Title: Bos taurus ILK – Scaffold protein ILK

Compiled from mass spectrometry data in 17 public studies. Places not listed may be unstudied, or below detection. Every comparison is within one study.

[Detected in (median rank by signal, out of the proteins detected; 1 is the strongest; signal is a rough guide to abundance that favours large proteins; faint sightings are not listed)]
* arcuate nucleus: no. 580 of 4300 (1 study)
* kidney: no. 660 of 5200 (1 study)
* blood serum: no. 180 of 400 (1 study)
* granulosa cells: no. 620 of 4100 (1 study)
* myoblasts: no. 680 of 4800 (1 study)
* rumen epithelium: no. 540 of 3000 (1 study)
* MDBK cells: no. 830 of 3100 (1 study)
* anterior pituitary: no. 970 of 3800 (1 study)
* MDBK cells (Bos taurus with Caprine alphaherpesvirus 1): no. 890 of 3100 (1 study)
* endometrial epithelial cells: no. 920 of 1700 (1 study)
* soft palate epithelial cells (Bos taurus with Foot-and-mouth disease virus): no. 1200 of 2400 (1 study)
* corpus luteum: no. 1000 of 1700 (1 study)
* testis: no. 1700 of 4400 (1 study)
* submandibular gland: no. 1900 of 3100 (1 study)

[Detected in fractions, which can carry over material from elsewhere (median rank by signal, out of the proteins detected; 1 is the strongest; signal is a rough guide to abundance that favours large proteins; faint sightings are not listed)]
* fetal bovine serum, small extracellular vesicles: no. 44 of 800 (1 study)
* blood serum, filter-retained particles: no. 110 of 1100 (1 study)
* ovarian medulla, decellularized extracellular matrix: no. 180 of 2200 (1 study)
* oviduct, decellularized extracellular matrix: no. 200 of 2500 (1 study)
* ovarian cortex, decellularized extracellular matrix: no. 200 of 1900 (1 study)
* endometrium, decellularized extracellular matrix: no. 320 of 1900 (1 study)
* heart, mitochondria: no. 830 of 3500 (1 study)

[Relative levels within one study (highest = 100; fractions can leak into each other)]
* ovarian medulla decellularized extracellular matrix 100, oviduct decellularized extracellular matrix 89, ovarian cortex decellularized extracellular matrix 76, endometrium decellularized extracellular matrix 45

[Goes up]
* estrous cycle day >18 vs day 13-17 (regression) [corpus luteum of German Fleckvieh dairy cows]: 3.1x (n=8)
* pregnancy month 1-2 vs estrous cycle day 8-12 [corpus luteum of German Fleckvieh dairy cows]: 1.6x (n=8)
* heat inactivation after EV depletion vs heat inactivation before EV depletion [small extracellular vesicles isolated by ultracentrifugation from foetal bovine serum]: 2x (n=3)

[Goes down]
* pregnancy month >7 vs month 1-2 [corpus luteum of German Fleckvieh dairy cows]: 2.5x (n=8)

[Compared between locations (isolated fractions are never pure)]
* endometrium vs oviduct [Bos taurus decellularized extracellular matrix]: 2x lower (n=10)